== APRT – Adenine phosphoribosyltransferase, Chlorocebus sabaeus ==

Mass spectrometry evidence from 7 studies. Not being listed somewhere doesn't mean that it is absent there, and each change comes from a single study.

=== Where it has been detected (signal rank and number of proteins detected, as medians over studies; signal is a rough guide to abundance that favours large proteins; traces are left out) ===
  COS-7 cells	no. 870 of 7900 (1 study)
  Vero E6 cells (Chlorocebus sabaeus with Severe acute respiratory syndrome coronavirus 2)	no. 720 of 2900 (6 studies, 420 to 4100)
  Vero E6 cells	no. 2700 of 5100 (2 studies, 1300 to 4200)